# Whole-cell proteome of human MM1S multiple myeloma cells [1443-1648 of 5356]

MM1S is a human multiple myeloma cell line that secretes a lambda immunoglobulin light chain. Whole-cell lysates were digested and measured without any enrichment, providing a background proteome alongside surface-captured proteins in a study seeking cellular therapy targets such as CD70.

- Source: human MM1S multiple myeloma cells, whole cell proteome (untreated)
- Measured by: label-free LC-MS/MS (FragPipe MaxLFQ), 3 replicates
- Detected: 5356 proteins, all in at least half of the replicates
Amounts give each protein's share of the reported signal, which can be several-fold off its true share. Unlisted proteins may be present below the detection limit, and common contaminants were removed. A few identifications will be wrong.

| gene name | description | share (%) | detected in |
| --- | --- | --- | --- |
| NDUFS5 | NADH dehydrogenase [ubiquinone] iron-sulfur protein 5 | 0.012 | 3/3 |
| HDLBP | Vigilin | 0.012 | 3/3 |
| POLR2E | DNA-directed RNA polymerases I, II, and III subunit RPABC1 | 0.012 | 3/3 |
| SNX2 | Sorting nexin-2 | 0.012 | 3/3 |
| PPIH | Peptidyl-prolyl cis-trans isomerase H | 0.012 | 3/3 |
| COMMD3 | COMM domain-containing protein 3 | 0.012 | 3/3 |
| DNAJB1 | DnaJ homolog subfamily B member 1 | 0.012 | 3/3 |
| ACOT9 | Acyl-coenzyme A thioesterase 9, mitochondrial | 0.012 | 3/3 |
| CASP10 | Caspase-10 | 0.012 | 3/3 |
| SMARCA4 | SWI/SNF-related matrix-associated actin-dependent regulator of chromatin subfamily A member 4 | 0.012 | 3/3 |
| TUBB3 | Tubulin beta-3 chain | 0.012 | 2/3 |
| MRPS9 | Small ribosomal subunit protein uS9m | 0.012 | 3/3 |
| TMEM167A | Protein kish-A | 0.012 | 3/3 |
| EIF2B1 | Translation initiation factor eIF2B subunit alpha | 0.012 | 3/3 |
| AP2A2 | AP-2 complex subunit alpha-2 | 0.012 | 3/3 |
| NUP107 | Nuclear pore complex protein Nup107 | 0.012 | 3/3 |
| TNS3 | Tensin-3 | 0.012 | 3/3 |
| SNRPB2 | U2 small nuclear ribonucleoprotein B'' | 0.012 | 3/3 |
| UTP14A | U3 small nucleolar RNA-associated protein 14 homolog A | 0.012 | 3/3 |
| PPP2R5A | Serine/threonine-protein phosphatase 2A 56 kDa regulatory subunit alpha isoform | 0.012 | 3/3 |
| PCNT | Pericentrin | 0.012 | 3/3 |
| GLDC | Glycine dehydrogenase (decarboxylating), mitochondrial | 0.012 | 3/3 |
| NDUFV1 | NADH dehydrogenase [ubiquinone] flavoprotein 1, mitochondrial | 0.012 | 3/3 |
| NUCB1 | Nucleobindin-1 | 0.012 | 3/3 |
| UBE3C | Ubiquitin-protein ligase E3C | 0.012 | 3/3 |
| MTREX | Exosome RNA helicase MTR4 | 0.012 | 3/3 |
| HLA-DPA1 | HLA class II histocompatibility antigen, DP alpha 1 chain | 0.012 | 3/3 |
| DAP3 | Small ribosomal subunit protein mS29 | 0.012 | 3/3 |
| ACAT2 | Acetyl-CoA acetyltransferase, cytosolic | 0.012 | 3/3 |
| SMC1A | Structural maintenance of chromosomes protein 1A | 0.012 | 3/3 |
| KPNA2 | Importin subunit alpha-1 | 0.012 | 3/3 |
| ARPC1A | Actin-related protein 2/3 complex subunit 1A | 0.012 | 3/3 |
| SF3B5 | Splicing factor 3B subunit 5 | 0.012 | 3/3 |
| PDS5B | Sister chromatid cohesion protein PDS5 homolog B | 0.012 | 3/3 |
| LSM3 | U6 snRNA-associated Sm-like protein LSm3 | 0.012 | 3/3 |
| ATP6V1C1 | V-type proton ATPase subunit C 1 | 0.012 | 3/3 |
| DNAJC13 | DnaJ homolog subfamily C member 13 | 0.012 | 3/3 |
| BAZ1B | Tyrosine-protein kinase BAZ1B | 0.012 | 3/3 |
| NCKAP1L | Nck-associated protein 1-like | 0.011 | 3/3 |
| ALDH1L2 | Mitochondrial 10-formyltetrahydrofolate dehydrogenase | 0.011 | 3/3 |
| ABHD12 | Lysophosphatidylserine lipase ABHD12 | 0.011 | 3/3 |
| FKBP5 | Peptidyl-prolyl cis-trans isomerase FKBP5 | 0.011 | 3/3 |
| CUL3 | Cullin-3 | 0.011 | 3/3 |
| RIC8A | Chaperone Ric-8A | 0.011 | 3/3 |
| TTC9C | Tetratricopeptide repeat protein 9C | 0.011 | 3/3 |
| COPS3 | COP9 signalosome complex subunit 3 | 0.011 | 3/3 |
| NDUFA10 | NADH dehydrogenase [ubiquinone] 1 alpha subcomplex subunit 10, mitochondrial | 0.011 | 3/3 |
| PGM3 | Phosphoacetylglucosamine mutase | 0.011 | 3/3 |
| WASF2 | Actin-binding protein WASF2 | 0.011 | 3/3 |
| PHPT1 | 14 kDa phosphohistidine phosphatase | 0.011 | 3/3 |
| MRPL37 | Large ribosomal subunit protein mL37 | 0.011 | 3/3 |
| XPNPEP1 | Xaa-Pro aminopeptidase 1 | 0.011 | 3/3 |
| MYO1C | Unconventional myosin-Ic | 0.011 | 3/3 |
| RANBP3 | Ran-binding protein 3 | 0.011 | 3/3 |
| XRN2 | 5'-3' exoribonuclease 2 | 0.011 | 3/3 |
| NDUFB1 | NADH dehydrogenase [ubiquinone] 1 beta subcomplex subunit 1 | 0.011 | 3/3 |
| ATP2A3 | Sarcoplasmic/endoplasmic reticulum calcium ATPase 3 | 0.011 | 3/3 |
| STRBP | Spermatid perinuclear RNA-binding protein | 0.011 | 3/3 |
| DPP9 | Dipeptidyl peptidase 9 | 0.011 | 3/3 |
| CAB39 | Calcium-binding protein 39 | 0.011 | 3/3 |
| EEF1A2 | Elongation factor 1-alpha 2 | 0.011 | 3/3 |
| PPP5C | Serine/threonine-protein phosphatase 5 | 0.011 | 3/3 |
| TCEA1 | Transcription elongation factor A protein 1 | 0.011 | 3/3 |
| ELP3 | Elongator complex protein 3 | 0.011 | 3/3 |
| ADI1 | Acireductone dioxygenase | 0.011 | 3/3 |
| PREP | Prolyl endopeptidase | 0.011 | 3/3 |
| GSS | Glutathione synthetase | 0.011 | 3/3 |
| UNC45A | Protein unc-45 homolog A | 0.011 | 3/3 |
| RRP12 | RRP12-like protein | 0.011 | 3/3 |
| AP3B1 | AP-3 complex subunit beta-1 | 0.011 | 3/3 |
| PCYOX1L | Prenylcysteine oxidase 1-like | 0.011 | 3/3 |
| NDUFA2 | NADH dehydrogenase [ubiquinone] 1 alpha subcomplex subunit 2 | 0.011 | 3/3 |
| SCAF4 | SR-related and CTD-associated factor 4 | 0.011 | 3/3 |
| MRM3 | rRNA methyltransferase 3, mitochondrial | 0.011 | 3/3 |
| RAB18 | Ras-related protein Rab-18 | 0.011 | 3/3 |
| TSFM | Elongation factor Ts, mitochondrial | 0.011 | 3/3 |
| MEF2C | Myocyte-specific enhancer factor 2C | 0.011 | 3/3 |
| IDE | Insulin-degrading enzyme | 0.011 | 3/3 |
| ZNRD2 | Protein ZNRD2 | 0.011 | 3/3 |
| CSNK1A1 | Casein kinase I isoform alpha | 0.011 | 3/3 |
| MBD2 | Methyl-CpG-binding domain protein 2 | 0.011 | 3/3 |
| G3BP2 | Ras GTPase-activating protein-binding protein 2 | 0.011 | 3/3 |
| PEPD | Xaa-Pro dipeptidase | 0.011 | 3/3 |
| COX7C | Cytochrome c oxidase subunit 7C, mitochondrial | 0.011 | 3/3 |
| MRPL21 | Large ribosomal subunit protein bL21m | 0.011 | 3/3 |
| GMPPB | Mannose-1-phosphate guanylyltransferase catalytic subunit beta | 0.011 | 3/3 |
| PYGB | Glycogen phosphorylase, brain form | 0.011 | 3/3 |
| GOLGA7 | Golgin subfamily A member 7 | 0.011 | 3/3 |
| HBS1L | HBS1-like protein | 0.011 | 3/3 |
| DHFR | Dihydrofolate reductase | 0.011 | 3/3 |
| CSTF2 | Cleavage stimulation factor subunit 2 | 0.011 | 3/3 |
| TMX1 | Thioredoxin-related transmembrane protein 1 | 0.011 | 3/3 |
| POLR2B | DNA-directed RNA polymerase II subunit RPB2 | 0.011 | 3/3 |
| HIGD2A | HIG1 domain family member 2A, mitochondrial | 0.011 | 3/3 |
| NCAPG | Condensin complex subunit 3 | 0.011 | 3/3 |
| BCKDHA | 2-oxoisovalerate dehydrogenase subunit alpha, mitochondrial | 0.011 | 3/3 |
| SKIC3 | Superkiller complex protein 3 | 0.011 | 3/3 |
| CPOX | Oxygen-dependent coproporphyrinogen-III oxidase, mitochondrial | 0.011 | 3/3 |
| UBE2G1 | Ubiquitin-conjugating enzyme E2 G1 | 0.011 | 3/3 |
| TMED5 | Transmembrane emp24 domain-containing protein 5 | 0.011 | 3/3 |
| PPP3R1 | Calcineurin subunit B type 1 | 0.011 | 3/3 |
| MRPL43 | Large ribosomal subunit protein mL43 | 0.011 | 3/3 |
| FLOT1 | Flotillin-1 | 0.011 | 3/3 |
| SEC63 | Translocation protein SEC63 homolog | 0.011 | 3/3 |
| HUWE1 | E3 ubiquitin-protein ligase HUWE1 | 0.011 | 3/3 |
| BET1 | BET1 homolog | 0.011 | 3/3 |
| SEC62 | Translocation protein SEC62 | 0.011 | 3/3 |
| STK10 | Serine/threonine-protein kinase 10 | 0.011 | 3/3 |
| ELAC2 | Zinc phosphodiesterase ELAC protein 2 | 0.011 | 3/3 |
| TBCB | Tubulin-folding cofactor B | 0.011 | 3/3 |
| PFDN1 | Prefoldin subunit 1 | 0.011 | 3/3 |
| DYNLRB1 | Dynein light chain roadblock-type 1 | 0.011 | 3/3 |
| PSMD5 | 26S proteasome non-ATPase regulatory subunit 5 | 0.011 | 3/3 |
| CHORDC1 | Cysteine and histidine-rich domain-containing protein 1 | 0.011 | 3/3 |
| CDC5L | Cell division cycle 5-like protein | 0.011 | 3/3 |
| MRPS30 | Large ribosomal subunit protein mL65 | 0.011 | 3/3 |
| SYMPK | Symplekin | 0.011 | 3/3 |
| INPP5B | Type II inositol 1,4,5-trisphosphate 5-phosphatase | 0.011 | 3/3 |
| SNRNP40 | U5 small nuclear ribonucleoprotein 40 kDa protein | 0.011 | 3/3 |
| LAMTOR5 | Ragulator complex protein LAMTOR5 | 0.011 | 3/3 |
| RAD50 | DNA repair protein RAD50 | 0.011 | 3/3 |
| SSNA1 | Microtubule nucleation factor SSNA1 | 0.011 | 3/3 |
| TRAPPC9 | Trafficking protein particle complex subunit 9 | 0.011 | 3/3 |
| ARHGEF1 | Rho guanine nucleotide exchange factor 1 | 0.011 | 3/3 |
| SCD | Stearoyl-CoA desaturase | 0.011 | 3/3 |
| AP1G1 | AP-1 complex subunit gamma-1 | 0.011 | 3/3 |
| MT-ATP8 | ATP synthase F(0) complex subunit 8 | 0.011 | 3/3 |
| KDELR1 | ER lumen protein-retaining receptor 1 | 0.011 | 3/3 |
| NHP2 | H/ACA ribonucleoprotein complex subunit 2 | 0.011 | 3/3 |
| MGAT1 | Alpha-1,3-mannosyl-glycoprotein 2-beta-N-acetylglucosaminyltransferase | 0.011 | 3/3 |
| VPS4A | Vacuolar protein sorting-associated protein 4A | 0.011 | 3/3 |
| RBM14 | RNA-binding protein 14 | 0.011 | 3/3 |
| HSPA4L | Heat shock 70 kDa protein 4L | 0.011 | 3/3 |
| RPRD1B | Regulation of nuclear pre-mRNA domain-containing protein 1B | 0.011 | 3/3 |
| UPF1 | Regulator of nonsense transcripts 1 | 0.011 | 3/3 |
| BAG6 | Large proline-rich protein BAG6 | 0.011 | 3/3 |
| COPS8 | COP9 signalosome complex subunit 8 | 0.011 | 3/3 |
| CCAR1 | Cell division cycle and apoptosis regulator protein 1 | 0.011 | 3/3 |
| TOMM20 | Mitochondrial import receptor subunit TOM20 homolog | 0.011 | 3/3 |
| CTNNA1 | Catenin alpha-1 | 0.011 | 3/3 |
| GFUS | GDP-L-fucose synthase | 0.011 | 3/3 |
| VAMP3 | Vesicle-associated membrane protein 3 | 0.011 | 3/3 |
| DHX36 | ATP-dependent DNA/RNA helicase DHX36 | 0.011 | 3/3 |
| DRG2 | Developmentally-regulated GTP-binding protein 2 | 0.011 | 3/3 |
| IGF2R | Cation-independent mannose-6-phosphate receptor | 0.011 | 3/3 |
| PAIP2 | Polyadenylate-binding protein-interacting protein 2 | 0.011 | 3/3 |
| MRPS27 | Small ribosomal subunit protein mS27 | 0.011 | 3/3 |
| LRRC47 | Leucine-rich repeat-containing protein 47 | 0.011 | 3/3 |
| SRSF5 | Serine/arginine-rich splicing factor 5 | 0.011 | 3/3 |
| METAP2 | Methionine aminopeptidase 2 | 0.011 | 3/3 |
| NT5C2 | Cytosolic purine 5'-nucleotidase | 0.011 | 3/3 |
| GTPBP1 | GTP-binding protein 1 | 0.011 | 3/3 |
| CBFB | Core-binding factor subunit beta | 0.011 | 3/3 |
| PIN4 | Peptidyl-prolyl cis-trans isomerase NIMA-interacting 4 | 0.011 | 3/3 |
| EXOSC10 | Exosome complex component 10 | 0.011 | 3/3 |
| ATXN2L | Ataxin-2-like protein | 0.011 | 3/3 |
| SEC24D | Protein transport protein Sec24D | 0.011 | 3/3 |
| PGLS | 6-phosphogluconolactonase | 0.011 | 3/3 |
| PARN | Poly(A)-specific ribonuclease PARN | 0.011 | 3/3 |
| ATP6V0D1 | V-type proton ATPase subunit d 1 | 0.011 | 3/3 |
| RRS1 | Ribosome biogenesis regulatory protein homolog | 0.011 | 3/3 |
| MRPL45 | Large ribosomal subunit protein mL45 | 0.011 | 3/3 |
| UBTF | Nucleolar transcription factor 1 | 0.01 | 3/3 |
| FAM98B | Protein FAM98B | 0.01 | 3/3 |
| MRPL4 | Large ribosomal subunit protein uL4m | 0.01 | 3/3 |
| CEP170 | Centrosomal protein of 170 kDa | 0.01 | 3/3 |
| MRPL52 | Large ribosomal subunit protein mL52 | 0.01 | 3/3 |
| TMEM205 | Transmembrane protein 205 | 0.01 | 3/3 |
| ABHD14B | Putative protein-lysine deacylase ABHD14B | 0.01 | 3/3 |
| DPM3 | Dolichol-phosphate mannosyltransferase subunit 3 | 0.01 | 3/3 |
| LNPEP | Leucyl-cystinyl aminopeptidase | 0.01 | 3/3 |
| KIF5B | Kinesin-1 heavy chain | 0.01 | 3/3 |
| MRPL44 | Large ribosomal subunit protein mL44 | 0.01 | 3/3 |
| AP1S2 | AP-1 complex subunit sigma-2 | 0.01 | 3/3 |
| MPST | 3-mercaptopyruvate sulfurtransferase | 0.01 | 3/3 |
| RFC2 | Replication factor C subunit 2 | 0.01 | 3/3 |
| MOB3A | MOB kinase activator 3A | 0.01 | 3/3 |
| OXSR1 | Serine/threonine-protein kinase OSR1 | 0.01 | 3/3 |
| SART3 | Spliceosome associated factor 3, U4/U6 recycling protein | 0.01 | 3/3 |
| PDLIM3 | PDZ and LIM domain protein 3 | 0.01 | 3/3 |
| GALM | Galactose mutarotase | 0.01 | 3/3 |
| EHD1 | EH domain-containing protein 1 | 0.01 | 3/3 |
| CTSS | Cathepsin S | 0.01 | 3/3 |
| ABHD10 | Palmitoyl-protein thioesterase ABHD10, mitochondrial | 0.01 | 3/3 |
| PAM16 | Mitochondrial import inner membrane translocase subunit TIM16 | 0.01 | 3/3 |
| TBRG4 | FAST kinase domain-containing protein 4 | 0.01 | 3/3 |
| NCSTN | Nicastrin | 0.01 | 3/3 |
| PALM2AKAP2 | PALM2-AKAP2 fusion protein | 0.01 | 3/3 |
| SPRYD4 | SPRY domain-containing protein 4 | 0.01 | 3/3 |
| LIME1 | Lck-interacting transmembrane adapter 1 | 0.01 | 3/3 |
| ISOC2 | Isochorismatase domain-containing protein 2 | 0.01 | 3/3 |
| TMEM214 | Transmembrane protein 214 | 0.01 | 3/3 |
| IPO4 | Importin-4 | 0.01 | 3/3 |
| MRPL13 | Large ribosomal subunit protein uL13m | 0.01 | 3/3 |
| SON | Protein SON | 0.01 | 3/3 |
| TM9SF4 | Transmembrane 9 superfamily member 4 | 0.01 | 3/3 |
| CAT | Catalase | 0.01 | 3/3 |
| PPM1G | Protein phosphatase 1G | 0.01 | 3/3 |
| CSNK2A2 | Casein kinase II subunit alpha' | 0.01 | 3/3 |
| ATP13A1 | Endoplasmic reticulum transmembrane helix translocase | 0.01 | 3/3 |
| SARS2 | Serine--tRNA ligase, mitochondrial | 0.01 | 3/3 |
| EIF2B3 | Translation initiation factor eIF2B subunit gamma | 0.01 | 3/3 |
| MRE11 | Double-strand break repair protein MRE11 | 0.01 | 3/3 |
| CSDE1 | Cold shock domain-containing protein E1 | 0.01 | 3/3 |
| MRPL40 | Large ribosomal subunit protein mL40 | 0.01 | 3/3 |
| TRMT10C | tRNA methyltransferase 10 homolog C | 0.01 | 3/3 |